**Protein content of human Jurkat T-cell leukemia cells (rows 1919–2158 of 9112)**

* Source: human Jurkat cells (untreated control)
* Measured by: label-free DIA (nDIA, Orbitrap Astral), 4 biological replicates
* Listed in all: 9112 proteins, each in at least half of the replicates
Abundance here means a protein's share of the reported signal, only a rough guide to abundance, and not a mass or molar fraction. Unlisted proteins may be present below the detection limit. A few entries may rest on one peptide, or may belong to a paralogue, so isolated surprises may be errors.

MRPL53: 76 ppm; RRP9: 76 ppm; HYPK: 76 ppm; PSMB8: 76 ppm; CBFB: 76 ppm; RANGRF: 76 ppm; LSM7: 76 ppm; AGL: 76 ppm; SCO1: 76 ppm; PPIG: 76 ppm; UBE2E1: 76 ppm; MRPL49: 76 ppm; HDDC2: 75 ppm; CLPB: 75 ppm; GATAD2B: 75 ppm; PPP1R14B: 75 ppm; ABCF3: 75 ppm; BMS1: 75 ppm; PPIF: 75 ppm; MYEF2: 75 ppm; METTL13: 75 ppm.
GATAD2A: 75 ppm; GSS: 75 ppm; ITGB5: 75 ppm; RTF1: 75 ppm; UBXN1: 75 ppm; SBDS: 75 ppm; COPS7B: 75 ppm; NFYC: 75 ppm; HK2: 75 ppm; SLC4A7: 75 ppm; LYRM7: 75 ppm; GLG1: 74 ppm; P4HA1: 74 ppm; TMED2: 74 ppm; HNRNPLL: 74 ppm; NUP88: 74 ppm; PDS5A: 74 ppm; NUP54: 74 ppm; DBR1: 74 ppm; PGP: 74 ppm; GPN1: 74 ppm.
UTP3: 74 ppm; CSTF1: 74 ppm; PSMD10: 74 ppm; ACSL4: 74 ppm; ARL2BP: 74 ppm; CTSB: 74 ppm; FAM50A: 74 ppm; THUMPD1: 74 ppm; MRPL16: 74 ppm; TRIP6: 74 ppm; TMEM258: 74 ppm; NYNRIN: 74 ppm; DCTD: 73 ppm; ECHDC1: 73 ppm; EMC1: 73 ppm; DDX54: 73 ppm; PLPBP: 73 ppm; PRPF3: 73 ppm; FKBP8: 73 ppm; ZNF326: 73 ppm; AATF: 73 ppm.
LRPAP1: 73 ppm; ITGAL: 73 ppm; SLC12A2: 73 ppm; TOMM7: 73 ppm; NDUFA2: 73 ppm; LZIC: 73 ppm; GGCT: 73 ppm; PKN1: 73 ppm; OXA1L: 73 ppm; PITRM1: 73 ppm; GLMN: 73 ppm; EIF2B2: 73 ppm; ACYP1: 73 ppm; OGDH: 73 ppm; UCK2: 72 ppm; PPP6R3: 72 ppm; MAPK3: 72 ppm; PSMG3: 72 ppm; ADD1: 72 ppm; ANAPC7: 72 ppm; PPM1F: 72 ppm.
GNL2: 72 ppm; PPP6C: 72 ppm; PITPNA: 72 ppm; DDAH2: 72 ppm; ZNRD2: 72 ppm; TPP1: 72 ppm; TM9SF4: 72 ppm; MED20: 72 ppm; IMPDH1: 72 ppm; GSDMD: 72 ppm; SMN1: 72 ppm; UQCRB: 72 ppm; KLC1: 72 ppm; PPP4R3A: 72 ppm; PPIL1: 72 ppm; CNN3: 72 ppm; GMPPB: 72 ppm; TWF1: 72 ppm; BID: 72 ppm; NAA40: 72 ppm; CDIPT: 71 ppm.
LRRC40: 71 ppm; HBS1L: 71 ppm; KPNA4: 71 ppm; CUL4B: 71 ppm; RPAP3: 71 ppm; AARS2: 71 ppm; SPC24: 71 ppm; ATP13A1: 71 ppm; TMA16: 71 ppm; NUP85: 71 ppm; C1orf122: 71 ppm; PTCD3: 71 ppm; POLR2H: 71 ppm; ACBD6: 71 ppm; ELP1: 71 ppm; PIH1D1: 71 ppm; CLPTM1L: 71 ppm; ATP1A3: 71 ppm; GINS2: 70 ppm; CMC1: 70 ppm; AAMP: 70 ppm.
CTR9: 70 ppm; DDX51: 70 ppm; NUCB2: 70 ppm; CRYBG1: 70 ppm; IWS1: 70 ppm; MORF4L2: 70 ppm; RRAGD: 70 ppm; NUP214: 70 ppm; NUFIP2: 70 ppm; MRPL17: 70 ppm; DR1: 70 ppm; HPCAL1: 70 ppm; PLRG1: 70 ppm; ETHE1: 70 ppm; MRPL22: 70 ppm; NSUN5: 70 ppm; NAA25: 70 ppm; ROCK1: 70 ppm; NELFA: 70 ppm; FNTA: 70 ppm; CTSA: 70 ppm.
ENOPH1: 70 ppm; LIG1: 70 ppm; MEPCE: 70 ppm; THUMPD3: 70 ppm; CHTOP: 70 ppm; HIGD1A: 70 ppm; PDCL3: 70 ppm; LSM1: 70 ppm; NUP35: 70 ppm; HMBS: 69 ppm; SNX2: 69 ppm; CSTF3: 69 ppm; MFF: 69 ppm; CUL2: 69 ppm; TMEM126A: 69 ppm; ARL6IP4: 69 ppm; GMPPA: 69 ppm; MRPL43: 69 ppm; GATC: 69 ppm; ATAD3B: 69 ppm; DCTN3: 69 ppm.
DDX10: 69 ppm; POLR2A: 69 ppm; SLC25A12: 69 ppm; USP15: 69 ppm; DHFR: 69 ppm; UBR7: 69 ppm; EML4: 69 ppm; LIG3: 69 ppm; PSME3IP1: 68 ppm; HGF: 68 ppm; LSM14B: 68 ppm; WNK1: 68 ppm; HPF1: 68 ppm; NDUFAF2: 68 ppm; UBE2D3: 68 ppm; YTHDC1: 68 ppm; GNS: 68 ppm; MPHOSPH10: 68 ppm; COPS3: 68 ppm; CD99: 68 ppm; MRPS2: 68 ppm.
NAA10: 68 ppm; GBE1: 68 ppm; PDCD4: 68 ppm; DCK: 68 ppm; IGF2R: 68 ppm; CLASP1: 68 ppm; NUDT3: 68 ppm; LYPLA2: 68 ppm; TATDN1: 68 ppm; RPF1: 68 ppm; DRG2: 68 ppm; SMYD5: 68 ppm; FAHD1: 67 ppm; POLR2C: 67 ppm; POLR1G: 67 ppm; DHX36: 67 ppm; CHMP7: 67 ppm; RPRD1A: 67 ppm; STXBP1: 67 ppm; LAS1L: 67 ppm; TIMM9: 67 ppm.
CSTF2T: 67 ppm; PARVG: 67 ppm; TIMM8A: 67 ppm; UBLCP1: 67 ppm; FUNDC2: 67 ppm; RRBP1: 67 ppm; ATP6AP1: 67 ppm; PELP1: 67 ppm; PAM16: 67 ppm; TUBB3: 67 ppm; MRPL21: 67 ppm; MRPS9: 67 ppm; PLCG1: 67 ppm; KLC4: 67 ppm; DNAJC2: 67 ppm; ACAD9: 67 ppm; SMS: 67 ppm; NDUFB3: 67 ppm; C8orf33: 66 ppm; LLPH: 66 ppm; GEMIN5: 66 ppm.
ZC3H15: 66 ppm; RBM27: 66 ppm; SERPINH1: 66 ppm; MRPS18A: 66 ppm; PPM1A: 66 ppm; PTGES2: 66 ppm; EIF2AK2: 66 ppm; SUCLG2: 66 ppm; GET4: 66 ppm.